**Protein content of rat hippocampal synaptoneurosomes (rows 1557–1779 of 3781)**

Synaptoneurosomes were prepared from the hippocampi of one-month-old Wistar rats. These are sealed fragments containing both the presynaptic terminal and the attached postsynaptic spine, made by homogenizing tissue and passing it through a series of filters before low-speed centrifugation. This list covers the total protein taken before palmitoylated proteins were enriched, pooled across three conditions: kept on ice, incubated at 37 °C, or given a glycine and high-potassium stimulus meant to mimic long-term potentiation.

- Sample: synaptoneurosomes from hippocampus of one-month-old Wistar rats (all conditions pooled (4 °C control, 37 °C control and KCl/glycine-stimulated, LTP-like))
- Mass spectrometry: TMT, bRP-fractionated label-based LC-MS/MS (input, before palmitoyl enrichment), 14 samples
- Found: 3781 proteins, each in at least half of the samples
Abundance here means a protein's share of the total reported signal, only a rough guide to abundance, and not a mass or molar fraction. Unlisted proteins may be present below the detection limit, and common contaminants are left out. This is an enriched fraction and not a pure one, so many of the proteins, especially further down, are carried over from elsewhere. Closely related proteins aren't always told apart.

| rank | gene | accession | description | share (ppm) | usual location |
| --- | --- | --- | --- | --- | --- |
| 1557 | Nos1 | P29476 | Nitric oxide synthase 1 | 130 | cell membrane and sarcolemma |
| 1558 | Clptm1 | B2RYF6 |  | 130 |  |
| 1559 | Safb | O88453 | Scaffold attachment factor B1 | 130 | nucleus |
| 1560 | Eif2s1 | P68101 | Eukaryotic translation initiation factor 2 subunit 1 | 130 | cytoplasm and stress granule |
| 1561 | Esd | B0BNE5 | S-formylglutathione hydrolase | 130 | cytoplasm and cytoplasmic vesicle |
| 1562 | Prickle2 | F1M0J7 |  | 130 |  |
| 1563 | Hba-a3 | Q63910 | Hemoglobin alpha, adult chain 3 | 130 |  |
| 1564 | Gps1 | P97834 | COP9 signalosome complex subunit 1 | 130 | cytoplasm and nucleus |
| 1565 | Mat2b | Q5U2R0 | Methionine adenosyltransferase 2 subunit beta | 130 |  |
| 1566 | Ipo5 | D4A781 | Importin 5 | 120 |  |
| 1567 | Bag5 | Q5QJC9 | BAG family molecular chaperone regulator 5 | 120 |  |
| 1568 | Snx1 | Q99N27 | Sorting nexin-1 | 120 | endosome membrane and Golgi |
| 1569 | LOC100912338 | D3ZNZ9 | Histone H2B | 120 |  |
| 1570 | Nrp1 | Q9QWJ9 | Neuropilin-1 | 120 | mitochondrion and cell membrane |
| 1571 | Mogs | O88941 | Mannosyl-oligosaccharide glucosidase | 120 | endoplasmic reticulum |
| 1572 | Eci1 | P23965 | Enoyl-CoA delta isomerase 1, mitochondrial | 120 | mitochondrion |
| 1573 | Smpd3 | O35049 | Sphingomyelin phosphodiesterase 3 | 120 | Golgi and cell membrane |
| 1574 | Lrrc57 | Q5FVI3 | Leucine-rich repeat-containing protein 57 | 120 | membrane |
| 1575 | Prex2 | A0A0G2KA11 | Phosphatidylinositol 3,4,5-trisphosphate-dependent Rac exchanger 2 protein | 120 |  |
| 1576 | Tmx4 | G3V912 | Thioredoxin-related transmembrane protein 4 | 120 |  |
| 1577 | Inpp5j | Q9JMC1 | Phosphatidylinositol 4,5-bisphosphate 5-phosphatase A | 120 | cytoplasm |
| 1578 | Apmap | Q7TP48 | Adipocyte plasma membrane-associated protein | 120 | membrane |
| 1579 | Syap1 | F7F350 | Synapse-associated protein 1 | 120 |  |
| 1580 | Snta1 | B5DFL0 | Alpha-1-syntrophin | 120 |  |
| 1581 | Btbd8 | D4A0X3 | BTB/POZ domain-containing protein 8 | 120 | cell projection and axon |
| 1582 | Sh3kbp1 | Q925Q9 | SH3 domain-containing kinase-binding protein 1 | 120 | cytoplasm and cytoskeleton |
| 1583 | Sf3b3 | E9PT66 | Splicing factor 3B subunit 3 | 120 |  |
| 1584 | Cacna2d2 | Q8CFG6 | Voltage-dependent calcium channel subunit alpha-2/delta-2 | 120 | membrane |
| 1585 | Cpt1c | F1LN46 | Palmitoyl thioesterase CPT1C | 120 | synapse and cell projection |
| 1586 | Grm7 | P35400 | Metabotropic glutamate receptor 7 | 120 | cell membrane |
| 1587 | Apeh | P13676 | Acylamino-acid-releasing enzyme | 120 | cytoplasm |
| 1588 | Ssr1 | Q7TPJ0 | Translocon-associated protein subunit alpha | 120 | endoplasmic reticulum |
| 1589 | Dmtn | D4A559 | Dematin actin binding protein | 120 |  |
| 1590 | Gcdh | D3ZT90 | Glutaryl-CoA dehydrogenase, mitochondrial | 120 |  |
| 1591 | Rpl38 | P63174 | Large ribosomal subunit protein eL38 | 120 | cytoplasm |
| 1592 | Ruvbl1 | P60123 | RuvB-like 1 | 120 | nucleus and nucleoplasm |
| 1593 | Etl4 | M0R5H1 | Enhancer trap locus 4 | 120 |  |
| 1594 | Mpc2 | P38718 | Mitochondrial pyruvate carrier 2 | 120 | mitochondrion |
| 1595 | Nrdc | P47245 | Nardilysin | 120 | mitochondrion and cell projection |
| 1596 | Sf3a3 | Q4KLI7 | Splicing factor 3a, subunit 3 | 120 |  |
| 1597 | Atad1 | Q505J9 | Outer mitochondrial transmembrane helix translocase | 120 | mitochondrion and peroxisome |
| 1598 | Cdc42ep4 | B1WC33 | CDC42 effector protein 4 | 120 |  |
| 1599 | Ap1m1 | Q32Q06 | AP-1 complex subunit mu-1 | 120 | cytoplasmic vesicle and clathrin-coated vesicle membrane |
| 1600 | Lamp2 | P17046 | Lysosome-associated membrane glycoprotein 2 | 120 | lysosome and endosome membrane |
| 1601 | Tmx1 | Q52KJ9 | Thioredoxin-related transmembrane protein 1 | 120 |  |
| 1602 | Pdap1 | Q62785 | 28 kDa heat- and acid-stable phosphoprotein | 120 |  |
| 1603 | Frrs1l | D3ZE85 | DOMON domain-containing protein FRRS1L | 120 | cell membrane and synapse |
| 1604 | Banf1 | Q9R1T1 | Barrier-to-autointegration factor | 120 | nucleus and chromosome |
| 1605 | Stub1 | A6HD62 | E3 ubiquitin-protein ligase CHIP | 120 | cytoplasm and nucleus |
| 1606 | Srsf7 | D4A720 | Serine/arginine-rich splicing factor 7 | 120 |  |
| 1607 | Elfn2 | D3ZH36 | Extracellular leucine-rich repeat and fibronectin type III domain containing 2 | 120 |  |
| 1608 | Rpl31 | P62902 | Large ribosomal subunit protein eL31 | 120 | cytoplasm |
| 1609 | Snrpn/Snrpb | P63164 | Small nuclear ribonucleoprotein-associated protein N | 120 | nucleus |
| 1610 | Eif3c | B5DFC8 | Eukaryotic translation initiation factor 3 subunit C | 120 | cytoplasm |
| 1611 | Arhgap23 | F1M2D4 | Rho GTPase activating protein 23 | 120 |  |
| 1612 | Gbe1 | A0A0G2JTB2 | 1,4-alpha-glucan branching enzyme | 120 |  |
| 1613 | Hnrnpdl | Q3SWU3 | Heterogeneous nuclear ribonucleoprotein D-like | 120 | nucleus and cytoplasm |
| 1614 | Prune1 | Q6AYG3 | Exopolyphosphatase PRUNE1 | 120 | cytoplasm and nucleus |
| 1615 | Ybx1 | P62961 | Y-box-binding protein 1 | 120 | cytoplasm and nucleus |
| 1616 | Psmb6 | P28073 | Proteasome subunit beta type-6 | 120 | cytoplasm and nucleus |
| 1617 | Dlgap4 | P97839 | Disks large-associated protein 4 | 120 | membrane |
| 1618 | Golga5 | Q3ZU82 | Golgin subfamily A member 5 | 120 | Golgi |
| 1619 | Vmp1 | Q91ZQ0 | Vacuole membrane protein 1 | 120 | endoplasmic reticulum and cell membrane |
| 1620 | Etf1 | Q5U2Q7 | Eukaryotic peptide chain release factor subunit 1 | 120 | cytoplasm |
| 1621 | Rapgef4 | F1LQ26 |  | 120 |  |
| 1622 | Vps33b | Q63616 | Vacuolar protein sorting-associated protein 33B | 120 | late endosome membrane and lysosome |
| 1623 | Mrps22 | Q0D2L2 | Mitochondrial ribosomal protein S22 | 120 |  |
| 1624 | Creld1 | Q4V7F2 | Protein disulfide isomerase Creld1 | 120 | membrane |
| 1625 | Sema4a | F7F3I7 | Semaphorin-4A | 120 |  |
| 1626 | Cdk5 | Q03114 | Cyclin-dependent kinase 5 | 120 | cytoplasm and nucleus |
| 1627 | Kcnj6 | P48550 | G protein-activated inward rectifier potassium channel 2 | 120 | membrane |
| 1628 | G3bp2 | Q6AY21 | Ras GTPase-activating protein-binding protein 2 | 120 |  |
| 1629 | Nebl | A0A0G2JWS2 | Nebulette | 120 |  |
| 1630 | Nf1 | P97526 | Neurofibromin | 120 | nucleus and nucleolus |
| 1631 | Nrxn2 | Q63374 | Neurexin-2 | 120 | presynaptic cell membrane |
| 1632 | Chmp5 | Q4QQV8 | Charged multivesicular body protein 5 | 120 | cytoplasm and cytosol |
| 1633 | Bpnt1 | Q9Z1N4 | 3'(2'),5'-bisphosphate nucleotidase 1 | 120 |  |
| 1634 | Nlgn2 | Q62888 | Neuroligin-2 | 120 | cell membrane and postsynaptic cell membrane |
| 1635 | Cacnb3 | P54287 | Voltage-dependent L-type calcium channel subunit beta-3 | 120 | cytoplasm |
| 1636 | Mrps36 | M0R776 |  | 120 |  |
| 1637 | Dgki | F1MAB7 | Diacylglycerol kinase iota | 120 | cell projection and axon |
| 1638 | Crtac1 | A0A096MJG4 | Cartilage acidic protein 1 | 120 |  |
| 1639 | Gabarapl2 | P60522 | Gamma-aminobutyric acid receptor-associated protein-like 2 | 120 | cytoplasmic vesicle and autophagosome |
| 1640 | Ptgr2 | Q5BK81 | Prostaglandin reductase 2 | 120 | cytoplasm |
| 1641 | Pspc1 | Q4KLH4 | Paraspeckle component 1 | 120 | nucleus and nucleolus |
| 1642 | Nras | Q04970 | GTPase NRas | 110 | cell membrane and Golgi |
| 1643 | Pcdh19 | D3ZG18 | Protocadherin-19 | 110 |  |
| 1644 | Arhgef12 | A0A0G2K860 | Rho guanine nucleotide exchange factor 12 | 110 |  |
| 1645 | Stx6 | Q63635 | Syntaxin-6 | 110 | Golgi and recycling endosome membrane |
| 1646 | Nqo1 | P05982 | NAD(P)H dehydrogenase [quinone] 1 | 110 | cytoplasm and cytosol |
| 1647 | Abhd11 | D3ZXK4 | sn-1-specific diacylglycerol lipase ABHD11 | 110 |  |
| 1648 | Ddt | P80254 | D-dopachrome decarboxylase | 110 | cytoplasm |
| 1649 | Upf1 | A0A0U1RS25 | Regulator of nonsense transcripts 1 | 110 |  |
| 1650 | Pbxip1 | A2VD12 | Pre-B-cell leukemia transcription factor-interacting protein 1 | 110 | cytoplasm and cytoskeleton |
| 1651 | Nedd4l | F1LRN8 | HECT-type E3 ubiquitin transferase | 110 |  |
| 1652 | Fsd1l | A0A0G2JZ60 | Fibronectin type III and SPRY domain containing 1-like | 110 |  |
| 1653 | Capza1 | B2GUZ5 | F-actin-capping protein subunit alpha-1 | 110 | cytoplasm and cytoskeleton |
| 1654 | Rabggta | Q08602 | Geranylgeranyl transferase type-2 subunit alpha | 110 |  |
| 1655 | Palm3 | D4A1J3 | Paralemmin 3 | 110 |  |
| 1656 | Vamp1 | Q63666 | Vesicle-associated membrane protein 1 | 110 | cytoplasmic vesicle and secretory vesicle |
| 1657 | Actr3b | F1LY09 | Actin related protein 3B | 110 |  |
| 1658 | Cab39 | A0A0G2JZH0 | Calcium binding protein 39 | 110 |  |
| 1659 | Eif3l | G3V7G9 | Eukaryotic translation initiation factor 3 subunit L | 110 |  |
| 1660 | Ptk2 | O35346 | Focal adhesion kinase 1 | 110 | cell junction and focal adhesion |
| 1661 | Rpl26 | P12749 | Large ribosomal subunit protein uL24 | 110 | cytoplasm |
| 1662 | Rtn4ip1 | B2GUZ6 |  | 110 |  |
| 1663 | Tenm3 | F1LV44 | Teneurin-3 | 110 |  |
| 1664 | Eif3j | A0JPM9 | Eukaryotic translation initiation factor 3 subunit J | 110 | cytoplasm |
| 1665 | Myh14 | F1LNF0 | Myosin heavy chain 14 | 110 |  |
| 1666 | Gmds | Q3MHS7 | GDP-mannose 4,6 dehydratase | 110 |  |
| 1667 | Camsap2 | D4AEC2 | Calmodulin-regulated spectrin-associated protein 2 | 110 | cytoplasm and cytoskeleton |
| 1668 | Rab39a | D3ZZP2 | small monomeric GTPase | 110 |  |
| 1669 | Sorbs1 | F1M820 | Sorbin and SH3 domain containing 1 | 110 |  |
| 1670 | Gmpr | Q9Z244 | GMP reductase 1 | 110 |  |
| 1671 | Eipr1 | Q5PPK9 | EARP and GARP complex-interacting protein 1 | 110 | Golgi |
| 1672 | Ssr4 | Q07984 | Translocon-associated protein subunit delta | 110 | endoplasmic reticulum |
| 1673 | Lrrc47 | F1LT49 | Leucine rich repeat containing 47 | 110 |  |
| 1674 | Hycc2 | Q4V7D4 | Family with sequence similarity 126, member B | 110 |  |
| 1675 | Nptx1 | P47971 | Neuronal pentraxin-1 | 110 | secreted and cytoplasmic vesicle |
| 1676 | Prpf19 | Q9JMJ4 | Pre-mRNA-processing factor 19 | 110 | nucleus and nucleoplasm |
| 1677 | Hsdl1 | Q4V8B7 | Inactive hydroxysteroid dehydrogenase-like protein 1 | 110 | mitochondrion |
| 1678 | Coro7 | O35828 | Coronin-7 | 110 | Golgi and cytoplasmic vesicle |
| 1679 | Arfip2 | Q6AY65 | Arfaptin-2 | 110 | Golgi |
| 1680 | Adgrl3 | Q9Z173 | Adhesion G protein-coupled receptor L3 | 110 | cell membrane and postsynaptic cell membrane |
| 1681 | Spart | E9PT90 | Spartin | 110 |  |
| 1682 | Nrp2 | O35276 | Neuropilin-2 | 110 | membrane |
| 1683 | Atp5if1 | Q03344 | ATPase inhibitor, mitochondrial | 110 | mitochondrion |
| 1684 | Asah1 | Q6P7S1 | Acid ceramidase | 110 | lysosome and secreted |
| 1685 | Cmpk2 | D3ZC63 | UMP-CMP kinase 2, mitochondrial | 110 |  |
| 1686 | Clpb | Q9WTT2 | Mitochondrial disaggregase | 110 | mitochondrion |
| 1687 | Selenof | Q923V8 | Selenoprotein F | 110 | endoplasmic reticulum |
| 1688 | Vps26a | Q6AY86 | Vacuolar protein sorting-associated protein 26A | 110 | cytoplasm and endosome membrane |
| 1689 | Rplp1 | P19944 | Large ribosomal subunit protein P1 | 110 |  |
| 1690 | Timm13 | P62076 | Mitochondrial import inner membrane translocase subunit Tim13 | 110 | mitochondrion |
| 1691 | Brinp1 | Q925T8 | BMP/retinoic acid-inducible neural-specific protein 1 | 110 | cytoplasm |
| 1692 | Cpne1 | D4A1R8 | Copine-1 | 110 | nucleus and cytoplasm |
| 1693 | Vars1 | Q04462 | Valine--tRNA ligase | 110 |  |
| 1694 | Gapvd1 | D4A022 | GTPase activating protein and VPS9 domains 1 | 110 |  |
| 1695 | Wdr48 | D3Z8C7 | WD repeat-containing protein 48 | 110 |  |
| 1696 | Cyth2 | P63035 | Cytohesin-2 | 110 | cell membrane and cytoplasm |
| 1697 | Adprh | Q02589 | ADP-ribosylhydrolase ARH1 | 110 |  |
| 1698 | Sdf2 | D4A4H5 | Stromal cell derived factor 2 | 110 |  |
| 1699 | Cars1 | G3V9K0 | Cysteine--tRNA ligase, cytoplasmic | 110 |  |
| 1700 | Hdac11 | B2GUW3 | Histone deacetylase 11 | 110 |  |
| 1701 | Gmps | Q4V7C6 | GMP synthase [glutamine-hydrolyzing] | 110 | cytoplasm and cytosol |
| 1702 | Skic8 | Q4V7A0 | Superkiller complex protein 8 | 110 | nucleus and cytoplasm |
| 1703 | Strn3 | P58405 | Striatin-3 | 110 | cytoplasm and membrane |
| 1704 | Mrps34 | D4ABM5 | SplA/ryanodine receptor domain and SOCS box containing 3 | 110 |  |
| 1705 | Cacna1e | Q07652 | Voltage-dependent R-type calcium channel subunit alpha-1E | 110 | membrane |
| 1706 | Calm3/Calm2/Calm1 | P0DP31 | Calmodulin-3 | 110 | cytoplasm and cytoskeleton |
| 1707 | Ptpn23 | O88902 | Tyrosine-protein phosphatase non-receptor type 23 | 110 | nucleus and cytoplasm |
| 1708 | Iscu | B2RZ79 | Iron-sulfur cluster assembly enzyme ISCU | 110 |  |
| 1709 | Glrx | Q9ESH6 | Glutaredoxin-1 | 110 | cytoplasm |
| 1710 | Cops8 | Q6P4Z9 | COP9 signalosome complex subunit 8 | 110 | cytoplasm and nucleus |
| 1711 | Eif4g1 | D3ZU13 | Eukaryotic translation initiation factor 4 gamma 1 | 110 |  |
| 1712 | Spg7 | Q7TT47 | Mitochondrial inner membrane m-AAA protease component paraplegin | 110 | mitochondrion |
| 1713 | Dctn4 | Q9QUR2 | Dynactin subunit 4 | 110 | cytoplasm and cytoskeleton |
| 1714 | Ppm1a | P20650 | Protein phosphatase 1A | 110 | nucleus and cytoplasm |
| 1715 | Elmo1 | D3ZY46 | Engulfment and cell motility 1 | 110 |  |
| 1716 | Snrnp200 | F1LNJ2 | U5 small nuclear ribonucleoprotein 200 kDa helicase | 110 | nucleus |
| 1717 | Cisd2 | D4AAE9 | CDGSH iron sulfur domain 2 | 110 |  |
| 1718 | Gsta6 | Q6AXY0 | Glutathione S-transferase A6 | 110 | cytoplasm |
| 1719 | Map4k4 | A0A0G2K7W4 | non-specific serine/threonine protein kinase | 110 |  |
| 1720 | Pcdh17 | D3ZPN0 | Protocadherin 17 | 110 |  |
| 1721 | Srr | Q76EQ0 | Serine racemase | 110 |  |
| 1722 | Celf2 | Q792H5 | CUGBP Elav-like family member 2 | 110 | nucleus and cytoplasm |
| 1723 | Fbxl16 | Q5MJ12 | F-box/LRR-repeat protein 16 | 110 |  |
| 1724 | Rab3gap1 | P69735 | Rab3 GTPase-activating protein catalytic subunit | 110 | cytoplasm and endoplasmic reticulum |
| 1725 | Cacnb4 | D4A055 | Voltage-dependent L-type calcium channel subunit beta-4 | 110 |  |
| 1726 | Padi2 | P20717 | Protein-arginine deiminase type-2 | 110 | cytoplasm |
| 1727 | Isca2 | D4A4L5 | Iron-sulfur cluster assembly 2 | 110 |  |
| 1728 | Snap47 | Q6P6S0 | Synaptosomal-associated protein 47 | 110 | endomembrane system and cytoplasm |
| 1729 | Mtres1 | M0R7R2 | Mitochondrial transcription rescue factor 1 | 110 |  |
| 1730 | Oga | Q8VIJ5 | Protein O-GlcNAcase | 110 | nucleus and cytoplasm |
| 1731 | Psmd14 | Q4V8E2 |  | 110 |  |
| 1732 | Psme1 | Q63797 | Proteasome activator complex subunit 1 | 110 |  |
| 1733 | Nans | B1WC26 | N-acetylneuraminate-9-phosphate synthase | 110 |  |
| 1734 | Nmt2 | F1M110 | Glycylpeptide N-tetradecanoyltransferase | 100 |  |
| 1735 | Cul2 | D4A0H4 | Cullin 2 | 100 |  |
| 1736 | Ndufb1 | P0DN35 | NADH dehydrogenase [ubiquinone] 1 beta subcomplex subunit 1 | 100 | mitochondrion |
| 1737 | LOC682489 | D4A4F9 |  | 100 |  |
| 1738 | Ptpn1 | P20417 | Tyrosine-protein phosphatase non-receptor type 1 | 100 | endoplasmic reticulum |
| 1739 | Tmem65 | F1LQZ0 |  | 100 |  |
| 1740 | Sf3b1 | G3V7T6 | Splicing factor 3B subunit 1 | 100 |  |
| 1741 | Suox | Q07116 | Sulfite oxidase, mitochondrial | 100 | mitochondrion |
| 1742 | Tfrc | Q99376 | Transferrin receptor protein 1 | 100 | cell membrane and melanosome |
| 1743 | Phpt1 | D3ZP47 |  | 100 |  |
| 1744 | Sh3bgrl2 | A0A0G2K8I0 | SH3 domain-binding glutamic acid-rich-like protein | 100 |  |
| 1745 | Sparcl1 | P24054 | SPARC-like protein 1 | 100 | secreted and extracellular space |
| 1746 | Pde4b | P14646 | 3',5'-cyclic-AMP phosphodiesterase 4B | 100 | cytoplasm and cell membrane |
| 1747 | Sec63 | D4A2Z6 | Translocation protein SEC63 homolog | 100 |  |
| 1748 | Hspa13 | O35162 | Heat shock 70 kDa protein 13 | 100 | microsome and endoplasmic reticulum |
| 1749 | Mdga1 | P85171 | MAM domain-containing glycosylphosphatidylinositol anchor protein 1 | 100 | cell membrane |
| 1750 | Eif3g | Q5RK09 | Eukaryotic translation initiation factor 3 subunit G | 100 | cytoplasm and nucleus |
| 1751 | Akap2 | Q5U301 | A-kinase anchor protein 2 | 100 | apical cell membrane |
| 1752 | Coq9 | Q68FT1 | Ubiquinone biosynthesis protein COQ9, mitochondrial | 100 | mitochondrion |
| 1753 | Evl | O08719 | Ena/VASP-like protein | 100 | cytoplasm and cytoskeleton |
| 1754 | Cyth3 | P97696 | Cytohesin-3 | 100 | cytoplasm and cytosol |
| 1755 | Coro1b | O89046 | Coronin-1B | 100 | cytoplasm and cytoskeleton |
| 1756 | Ssbp1 | P28042 | Single-stranded DNA-binding protein, mitochondrial | 100 | mitochondrion |
| 1757 | Sugt1 | B0BN85 | Protein SGT1 homolog | 100 | cytoplasm and nucleus |
| 1758 | Pmpcb | Q03346 | Mitochondrial-processing peptidase subunit beta | 100 | mitochondrion |
| 1759 | Sestd1 | B5DFL9 | SEC14 domain and spectrin repeat-containing protein 1 | 100 |  |
| 1760 | Acot2 | O55171 | Acyl-coenzyme A thioesterase 2, mitochondrial | 100 | mitochondrion |
| 1761 | Atp13a1 | G3V7I3 | Endoplasmic reticulum transmembrane helix translocase | 100 |  |
| 1762 | Slc27a4 | G3V7V3 | Arachidonate--CoA ligase | 100 |  |
| 1763 | Gpx4 | P36970 | Phospholipid hydroperoxide glutathione peroxidase | 100 | nucleus and nucleolus |
| 1764 | Rnf14 | Q3ZAU6 |  | 100 |  |
| 1765 | Them4 | Q566R0 | Acyl-coenzyme A thioesterase THEM4 | 100 | cell membrane and cell projection |
| 1766 | Cul4b | D3ZK73 | Cullin-4B | 100 |  |
| 1767 | Prrt1 | Q6MG82 | Proline-rich transmembrane protein 1 | 100 | cell membrane and synapse |
| 1768 | Dnajb4 | Q5XIP0 | DnaJ heat shock protein family (Hsp40) member B4 | 100 |  |
| 1769 | Inpp1 | Q5RJK6 |  | 100 |  |
| 1770 | Paics | P51583 | Bifunctional phosphoribosylaminoimidazole carboxylase/phosphoribosylaminoimidazole succinocarboxamide synthetase | 100 |  |
| 1771 | Fsd1 | B1H2A2 | Fibronectin type III and SPRY domain-containing protein 1 | 100 |  |
| 1772 | Itm2b | Q5XIE8 | Integral membrane protein 2B | 100 | Golgi and cell membrane |
| 1773 | Raf1 | P11345 | RAF proto-oncogene serine/threonine-protein kinase | 100 | cytoplasm and cell membrane |
| 1774 | Fth1 | P19132 | Ferritin heavy chain | 100 | cytoplasm and lysosome |
| 1775 | Clint1 | Q6DGF2 | Enthoprotin | 100 |  |
| 1776 | Dsp | F1LMV6 | Desmoplakin | 100 | cell junction and desmosome |
| 1777 | Chmp6 | D3ZDR2 | Charged multivesicular body protein 6 | 100 |  |
| 1778 | Epn2 | Q9Z1Z3 | Epsin-2 | 100 | cytoplasm |
| 1779 | Mgll | Q8R431 | Monoglyceride lipase | 99 | cytoplasm and cytosol |